Complement C5 (c5), Salmo salar

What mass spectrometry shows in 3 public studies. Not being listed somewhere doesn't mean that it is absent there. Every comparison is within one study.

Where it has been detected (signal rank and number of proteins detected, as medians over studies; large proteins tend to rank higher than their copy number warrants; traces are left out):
  blood serum: #6 of 440 (1 study)
  blood plasma: #11 of 370 (1 study)
  pituitary gland: #2100 of 9400 (1 study)
  telencephalon: #4400 of 9700 (1 study)
  medulla oblongata: #5000 of 9100 (1 study)
  optic tectum: #5300 of 9400 (1 study)
  cerebellum: #5800 of 9300 (1 study)